**PFKFB4L 6-phosphofructo-2-kinase, Gallus gallus**

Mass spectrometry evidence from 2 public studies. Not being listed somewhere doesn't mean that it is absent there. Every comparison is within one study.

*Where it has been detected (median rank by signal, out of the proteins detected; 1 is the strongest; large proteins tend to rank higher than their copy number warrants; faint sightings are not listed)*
- midbrain	#2800 of 5800 (1 study)

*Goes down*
- day 15 vs day 1 of chondrogenic culture, in chondrogenic micromass cultures from chicken embryonic limb bud chondroprogenitor cells: 2.3x (n=3)
- day 6 vs day 1 of chondrogenic culture, in chondrogenic micromass cultures from chicken embryonic limb bud chondroprogenitor cells: 1.6x (n=3)